# RHTO_02266 (Amidase family protein) in Rhodotorula toruloides [M7XL37]

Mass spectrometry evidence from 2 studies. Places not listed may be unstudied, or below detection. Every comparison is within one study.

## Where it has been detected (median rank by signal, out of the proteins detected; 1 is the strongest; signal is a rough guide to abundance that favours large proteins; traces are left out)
- cultured cells | rank 2000 of 3000 (2 studies, 1900 to 2100)

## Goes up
- Rhodotorula toruloides CBS 14 cells grown in batch bioreactor cultures under nitrogen limitation; xylose vs glucose as sole carbon source: 4.9× (n=3)
- Rhodotorula toruloides cells grown on xylose in batch bioreactors; 120 h stationary phase vs 48 h exponential phase: 3× (n=3)
- Rhodotorula toruloides cells grown on xylose in batch bioreactors; 168 h late stationary phase vs 48 h exponential phase: 4.1× (n=3)

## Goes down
- Rhodotorula toruloides cells grown on xylose in batch bioreactors; adapted strain with 20 mmol/L H2O2 (171 h) vs parental strain without H2O2 (168 h), both in late stationary phase: 2.1× (n=3)